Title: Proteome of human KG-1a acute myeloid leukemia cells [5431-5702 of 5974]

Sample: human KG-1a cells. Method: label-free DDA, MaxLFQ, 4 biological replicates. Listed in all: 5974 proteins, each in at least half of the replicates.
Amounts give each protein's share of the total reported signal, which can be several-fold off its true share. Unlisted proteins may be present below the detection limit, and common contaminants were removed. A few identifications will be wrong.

rank	gene	name	amount (ppm)
5431	TMEM106B	Transmembrane protein 106B	4.7
5432	TRPV2	Transient receptor potential cation channel subfamily V member 2	4.7
5433	NTHL1	Endonuclease III-like protein 1	4.7
5434	ZMYND11	Zinc finger MYND domain-containing protein 11	4.7
5435	FIGNL1	Fidgetin-like protein 1	4.7
5436	FUCA2	Plasma alpha-L-fucosidase	4.7
5437	TMEM222	Transmembrane protein 222	4.7
5438	CDKN2AIPNL	CDKN2AIP N-terminal-like protein	4.6
5439	AHDC1	Transcription factor Gibbin	4.6
5440	GMNN	Geminin	4.6
5441	AOAH	Acyloxyacyl hydrolase	4.6
5442	TMC6	Transmembrane channel-like protein 6	4.6
5443	C1orf52	UPF0690 protein C1orf52	4.6
5444	MEA1	Male-enhanced antigen 1	4.6
5445	WT1	Wilms tumor protein	4.6
5446	KDM6A/UTY	Lysine-specific demethylase 6A	4.6
5447	UXS1	UDP-glucuronic acid decarboxylase 1	4.6
5448	WDR7	WD repeat-containing protein 7	4.6
5449	ZNF131	Zinc finger protein 131	4.6
5450	FCHO1	F-BAR domain only protein 1	4.6
5451	EEF1AKMT1	EEF1A lysine methyltransferase 1	4.6
5452	NME6	Nucleoside diphosphate kinase 6	4.6
5453	CFH	Complement factor H	4.5
5454	SLC39A6	Zinc transporter ZIP6	4.5
5455	ORMDL3	ORM1-like protein 3	4.5
5456	DESI2	Deubiquitinase DESI2	4.5
5457	R3HCC1	R3H and coiled-coil domain-containing protein 1	4.5
5458	PGS1	CDP-diacylglycerol--glycerol-3-phosphate 3-phosphatidyltransferase, mitochondrial	4.5
5459	BRD9	Bromodomain-containing protein 9	4.5
5460	TMED8	Protein TMED8	4.5
5461	TRIP10	Cdc42-interacting protein 4	4.5
5462	TAX1BP1	Tax1-binding protein 1	4.5
5463	APOBEC3B	DNA dC->dU-editing enzyme APOBEC-3B	4.5
5464	TRMT10A	tRNA methyltransferase 10 homolog A	4.5
5465	ATP8B4	Probable phospholipid-transporting ATPase IM	4.5
5466	ZNF800	Zinc finger protein 800	4.5
5467	PUS10	tRNA pseudouridine synthase Pus10	4.5
5468	TBC1D1	TBC1 domain family member 1	4.4
5469	EAF1	ELL-associated factor 1	4.4
5470	PIGO	GPI ethanolamine phosphate transferase 3, catalytic subunit	4.4
5471	CYLD	Ubiquitin carboxyl-terminal hydrolase CYLD	4.4
5472	IFIH1	Interferon-induced helicase C domain-containing protein 1	4.4
5473	PTPRG	Receptor-type tyrosine-protein phosphatase gamma	4.4
5474	COMMD7	COMM domain-containing protein 7	4.4
5475	ZNF121	Zinc finger protein 121	4.4
5476	BLOC1S6	Biogenesis of lysosome-related organelles complex 1 subunit 6	4.4
5477	OGFOD3	2-oxoglutarate and iron-dependent oxygenase domain-containing protein 3	4.4
5478	TBC1D17	TBC1 domain family member 17	4.4
5479	PANK2	Pantothenate kinase 2, mitochondrial	4.4
5480	CLEC3B	Tetranectin	4.4
5481	SUPT7L	STAGA complex 65 subunit gamma	4.4
5482	SSBP4	Single-stranded DNA-binding protein 4	4.4
5483	NCOA6	Nuclear receptor coactivator 6	4.4
5484	MIB1	E3 ubiquitin-protein ligase MIB1	4.4
5485	GSTCD	Glutathione S-transferase C-terminal domain-containing protein	4.4
5486	LRSAM1	E3 ubiquitin-protein ligase LRSAM1	4.4
5487	EHBP1	EH domain-binding protein 1	4.3
5488	RC3H1	Roquin-1	4.3
5489	DAG1	Dystroglycan 1	4.3
5490	TCIRG1	V-type proton ATPase 116 kDa subunit a 3	4.3
5491	RAB38	Ras-related protein Rab-38	4.3
5492	SUDS3	Sin3 histone deacetylase corepressor complex component SDS3	4.3
5493	ZNF687	Zinc finger protein 687	4.3
5494	SPTB	Spectrin beta chain, erythrocytic	4.3
5495	NCOA4	Nuclear receptor coactivator 4	4.3
5496	TOMM40L	Mitochondrial import receptor subunit TOM40B	4.3
5497	ZFYVE16	Zinc finger FYVE domain-containing protein 16	4.3
5498	RAD54B	DNA repair and recombination protein RAD54B	4.3
5499	KIAA0319L	Dyslexia-associated protein KIAA0319-like protein	4.3
5500	MRTFB	Myocardin-related transcription factor B	4.3
5501	GPN3	GPN-loop GTPase 3	4.3
5502	C15orf39	Uncharacterized protein C15orf39	4.3
5503	NF1	Neurofibromin	4.3
5504	CENPK	Centromere protein K	4.2
5505	RNF31	E3 ubiquitin-protein ligase RNF31	4.2
5506	PRKCA	Protein kinase C alpha type	4.2
5507	AGTPBP1	Cytosolic carboxypeptidase 1	4.2
5508	SLC37A4	Glucose-6-phosphate exchanger SLC37A4	4.2
5509	LRRC20	Leucine-rich repeat-containing protein 20	4.2
5510	PHF23	PHD finger protein 23	4.2
5511	SIRT3	NAD-dependent protein deacetylase sirtuin-3, mitochondrial	4.2
5512	ARL6IP6	ADP-ribosylation factor-like protein 6-interacting protein 6	4.2
5513	CHTF8	Chromosome transmission fidelity protein 8 homolog	4.2
5514	SEPSECS	O-phosphoseryl-tRNA(Sec) selenium transferase	4.2
5515	FIZ1	Flt3-interacting zinc finger protein 1	4.2
5516	GGT1	Glutathione hydrolase 1 proenzyme	4.2
5517	FOSL2	Fos-related antigen 2	4.2
5518	C9orf40	Uncharacterized protein C9orf40	4.2
5519	DNAAF2	Protein kintoun	4.2
5520	TSEN34	tRNA-splicing endonuclease subunit Sen34	4.2
5521	SVBP	Small vasohibin-binding protein	4.2
5522	EMC6	ER membrane protein complex subunit 6	4.2
5523	APOBEC3F	DNA dC->dU-editing enzyme APOBEC-3F	4.1
5524	DHDDS	Dehydrodolichyl diphosphate synthase complex subunit DHDDS	4.1
5525	CYTH2	Cytohesin-2	4.1
5526	DHX34	Probable ATP-dependent RNA helicase DHX34	4.1
5527	ATAD3B	ATPase family AAA domain-containing protein 3B	4.1
5528	JADE1	Protein Jade-1	4.1
5529	YY2	Transcription factor YY2	4.1
5530	ASS1	Argininosuccinate synthase	4.1
5531	TAOK2	Serine/threonine-protein kinase TAO2	4.1
5532	LIN54	Protein lin-54 homolog	4.1
5533	HEATR6	HEAT repeat-containing protein 6	4.1
5534	LDLR	Low-density lipoprotein receptor	4.1
5535	TRAF3	TNF receptor-associated factor 3	4.1
5536	PHC3	Polyhomeotic-like protein 3	4.1
5537	HMGXB4	HMG domain-containing protein 4	4.1
5538	CAMK1D	Calcium/calmodulin-dependent protein kinase type 1D	4.1
5539	NR3C1	Glucocorticoid receptor	4.1
5540	AIG1	Androgen-induced gene 1 protein	4.1
5541	CRIPT	Cysteine-rich PDZ-binding protein	4
5542	KCTD15	BTB/POZ domain-containing protein KCTD15	4
5543	NPRL2	GATOR1 complex protein NPRL2	4
5544	ZBTB40	Zinc finger and BTB domain-containing protein 40	4
5545	CALCRL	Calcitonin gene-related peptide type 1 receptor	4
5546	CD200	OX-2 membrane glycoprotein	4
5547	TMEM102	Transmembrane protein 102	4
5548	GLT8D1	Glycosyltransferase 8 domain-containing protein 1	4
5549	ING3	Inhibitor of growth protein 3	4
5550	ZDHHC13	Palmitoyltransferase ZDHHC13	4
5551	TRPT1	tRNA 2'-phosphotransferase 1	3.9
5552	ZNF579	Zinc finger protein 579	3.9
5553	BCL7A	B-cell CLL/lymphoma 7 protein family member A	3.9
5554	TUBGCP6	Gamma-tubulin complex component 6	3.9
5555	SERINC3	Serine incorporator 3	3.9
5556	GPCPD1	Glycerophosphocholine phosphodiesterase GPCPD1	3.9
5557	MAPK9	Mitogen-activated protein kinase 9	3.9
5558	WWOX	WW domain-containing oxidoreductase	3.9
5559	TMUB1	Transmembrane and ubiquitin-like domain-containing protein 1	3.9
5560	NT5DC3	5'-nucleotidase domain-containing protein 3	3.9
5561	PLOD3	Multifunctional procollagen lysine hydroxylase and glycosyltransferase LH3	3.8
5562	SENP6	Sentrin-specific protease 6	3.8
5563	MOCS3	Adenylyltransferase and sulfurtransferase MOCS3	3.8
5564	EEF1AKMT2	EEF1A lysine methyltransferase 2	3.8
5565	MKNK1	MAP kinase-interacting serine/threonine-protein kinase 1	3.8
5566	NUDT3	Diphosphoinositol polyphosphate phosphohydrolase 1	3.8
5567	GMIP	GEM-interacting protein	3.8
5568	MTA3	Metastasis-associated protein MTA3	3.8
5569	FUT4	Alpha-(1,3)-fucosyltransferase 4	3.8
5570	UBE2H	Ubiquitin-conjugating enzyme E2 H	3.8
5571	RGS18	Regulator of G-protein signaling 18	3.8
5572	CEP135	Centrosomal protein of 135 kDa	3.8
5573	TIMP1	Metalloproteinase inhibitor 1	3.8
5574	SPRYD3	SPRY domain-containing protein 3	3.8
5575	IP6K1	Inositol hexakisphosphate kinase 1	3.8
5576	LDLRAP1	Low density lipoprotein receptor adapter protein 1	3.8
5577	METTL15	12S rRNA N(4)-cytidine methyltransferase METTL15	3.7
5578	INPP5A	Inositol polyphosphate-5-phosphatase A	3.7
5579	ID1	DNA-binding protein inhibitor ID-1	3.7
5580	RAD9A	Cell cycle checkpoint control protein RAD9A	3.7
5581	BORCS6	BLOC-1-related complex subunit 6	3.7
5582	PNKD	Probable thioesterase PNKD	3.7
5583	PALM2AKAP2	PALM2-AKAP2 fusion protein	3.7
5584	SGTB	Small glutamine-rich tetratricopeptide repeat-containing protein beta	3.7
5585	NCF1/NCF1B/NCF1C	Neutrophil cytosol factor 1	3.7
5586	CACUL1	CDK2-associated and cullin domain-containing protein 1	3.7
5587	COPRS	Coordinator of PRMT5 and differentiation stimulator	3.7
5588	ZBTB14	Zinc finger and BTB domain-containing protein 14	3.7
5589	GPR108	Protein GPR108	3.7
5590	PDZD8	PDZ domain-containing protein 8	3.7
5591	PANX1	Pannexin-1	3.7
5592	PLXNB2	Plexin-B2	3.7
5593	MED21	Mediator of RNA polymerase II transcription subunit 21	3.7
5594	CHST14	Carbohydrate sulfotransferase 14	3.7
5595	RGS19	Regulator of G-protein signaling 19	3.7
5596	MIEF1	Mitochondrial dynamics protein MIEF1	3.7
5597	KCNN4	Intermediate conductance calcium-activated potassium channel protein 4	3.7
5598	SLC35A1	CMP-sialic acid transporter	3.7
5599	BEND3	BEN domain-containing protein 3	3.6
5600	RBFOX2/RBFOX1	RNA binding protein fox-1 homolog 2	3.6
5601	PWWP3A	PWWP domain-containing DNA repair factor 3A	3.6
5602	BICRA	BRD4-interacting chromatin-remodeling complex-associated protein	3.6
5603	KANSL2	KAT8 regulatory NSL complex subunit 2	3.6
5604	NFIX	Nuclear factor 1 X-type	3.6
5605	MOB3A	MOB kinase activator 3A	3.6
5606	FOXRED2	FAD-dependent oxidoreductase domain-containing protein 2	3.6
5607	PCGF6	Polycomb group RING finger protein 6	3.6
5608	MYBL2	Myb-related protein B	3.6
5609	WDR20	WD repeat-containing protein 20	3.6
5610	YY1AP1	YY1-associated protein 1	3.6
5611	ZBTB1	Zinc finger and BTB domain-containing protein 1	3.6
5612	ZNF414	Zinc finger protein 414	3.6
5613	ROBO2	Roundabout homolog 2	3.6
5614	CEP128	Centrosomal protein of 128 kDa	3.6
5615	TMEM9B	Transmembrane protein 9B	3.6
5616	RSAD1	Radical S-adenosyl methionine domain-containing protein 1, mitochondrial	3.6
5617	N4BP2	NEDD4-binding protein 2	3.6
5618	RNPC3	RNA-binding region-containing protein 3	3.6
5619	IRF2	Interferon regulatory factor 2	3.5
5620	TMEM9	Proton-transporting V-type ATPase complex assembly regulator TMEM9	3.5
5621	OCC1	Overexpressed in colon carcinoma 1 protein	3.5
5622	NHS	Actin remodeling regulator NHS	3.5
5623	LIN9	Protein lin-9 homolog	3.5
5624	C2orf69	Mitochondrial protein C2orf69	3.5
5625	WWC3	Protein WWC3	3.5
5626	TCEAL1	Transcription elongation factor A protein-like 1	3.5
5627	LRRC8C	Volume-regulated anion channel subunit LRRC8C	3.5
5628	DOP1B	Protein DOP1B	3.5
5629	PIK3CA	Phosphatidylinositol 4,5-bisphosphate 3-kinase catalytic subunit alpha isoform	3.5
5630	DECR2	Peroxisomal 2,4-dienoyl-CoA reductase [(3E)-enoyl-CoA-producing]	3.5
5631	TRIM38	E3 ubiquitin-protein ligase TRIM38	3.5
5632	KDM1B	Lysine-specific histone demethylase 2	3.4
5633	WDCP	WD repeat and coiled-coil-containing protein	3.4
5634	GAN	Gigaxonin	3.4
5635	KAT5	Histone acetyltransferase KAT5	3.4
5636	CNST	Consortin	3.4
5637	SLC30A6	Zinc transporter 6	3.4
5638	SERGEF	Secretion-regulating guanine nucleotide exchange factor	3.4
5639	ST7	Suppressor of tumorigenicity 7 protein	3.4
5640	CDCA7	Cell division cycle-associated protein 7	3.4
5641	GPSM3	G-protein-signaling modulator 3	3.4
5642	MAP3K2	Mitogen-activated protein kinase kinase kinase 2	3.3
5643	ALDH1L2	Mitochondrial 10-formyltetrahydrofolate dehydrogenase	3.3
5644	OXLD1	Oxidoreductase-like domain-containing protein 1	3.3
5645	ATRN	Attractin	3.3
5646	TRIM58	E3 ubiquitin-protein ligase TRIM58	3.3
5647	PPP1R13L	RelA-associated inhibitor	3.3
5648	XPA	DNA repair protein complementing XP-A cells	3.3
5649	TIFA	TRAF-interacting protein with FHA domain-containing protein A	3.3
5650	SMAD5	Mothers against decapentaplegic homolog 5	3.3
5651	MTX3	Metaxin-3	3.3
5652	HPF1	Histone PARylation factor 1	3.3
5653	B3GNT2	N-acetyllactosaminide beta-1,3-N-acetylglucosaminyltransferase 2	3.2
5654	XPNPEP3	Xaa-Pro aminopeptidase 3	3.2
5655	ABRAXAS1	BRCA1-A complex subunit Abraxas 1	3.2
5656	SMG5	Nonsense-mediated mRNA decay factor SMG5	3.2
5657	ISCA1	Iron-sulfur cluster assembly 1 homolog, mitochondrial	3.2
5658	ZYG11B	Protein zyg-11 homolog B	3.2
5659	ABITRAM	Protein Abitram	3.2
5660	MRPS21	Small ribosomal subunit protein bS21m	3.2
5661	DIAPH3	Protein diaphanous homolog 3	3.2
5662	SPRYD4	SPRY domain-containing protein 4	3.2
5663	RAB33B	Ras-related protein Rab-33B	3.2
5664	POFUT2	GDP-fucose protein O-fucosyltransferase 2	3.2
5665	SPARC	SPARC	3.1
5666	MRS2	Magnesium transporter MRS2 homolog, mitochondrial	3.1
5667	LRRC8A	Volume-regulated anion channel subunit LRRC8A	3.1
5668	MAPKAP1	Target of rapamycin complex 2 subunit MAPKAP1	3.1
5669	PKNOX1	Homeobox protein PKNOX1	3.1
5670	CD33	Myeloid cell surface antigen CD33	3.1
5671	LPGAT1	Acyl-CoA:lysophosphatidylglycerol acyltransferase 1	3.1
5672	RFXAP	Regulatory factor X-associated protein	3.1
5673	EDRF1	Erythroid differentiation-related factor 1	3.1
5674	RINL	Ras and Rab interactor-like protein	3.1
5675	ZFTRAF1	Zinc finger TRAF-type-containing protein 1	3.1
5676	DNAJB4	DnaJ homolog subfamily B member 4	3.1
5677	ALS2	Alsin	3.1
5678	ATF7	Cyclic AMP-dependent transcription factor ATF-7	3.1
5679	TNFAIP8	Tumor necrosis factor alpha-induced protein 8	3.1
5680	PDK2	[Pyruvate dehydrogenase (acetyl-transferring)] kinase isozyme 2, mitochondrial	3.1
5681	PHACTR3	Phosphatase and actin regulator 3	3.1
5682	ABL2	Tyrosine-protein kinase ABL2	3.1
5683	PRKRIP1	PRKR-interacting protein 1	3.1
5684	KDM8	Bifunctional peptidase and arginyl-hydroxylase JMJD5	3
5685	RAB43	Ras-related protein Rab-43	3
5686	BOD1	Biorientation of chromosomes in cell division protein 1	3
5687	MTRF1L	Peptide chain release factor 1-like, mitochondrial	3
5688	ARL8A	ADP-ribosylation factor-like protein 8A	3
5689	HRAS	GTPase HRas	3
5690	FEM1B	Protein fem-1 homolog B	3
5691	MRM2	rRNA methyltransferase 2, mitochondrial	3
5692	SMG6	Telomerase-binding protein EST1A	3
5693	TBC1D22B	TBC1 domain family member 22B	2.9
5694	BAK1	Bcl-2 homologous antagonist/killer	2.9
5695	MED31	Mediator of RNA polymerase II transcription subunit 31	2.9
5696	PI4K2B	Phosphatidylinositol 4-kinase type 2-beta	2.9
5697	PRMT9	Protein arginine N-methyltransferase 9	2.9
5698	GLYATL2	Glycine N-acyltransferase-like protein 2	2.9
5699	ZNF691	Zinc finger protein 691	2.9
5700	FBRS	Probable fibrosin-1	2.9
5701	BORCS5	BLOC-1-related complex subunit 5	2.9
5702	INO80C	INO80 complex subunit C	2.9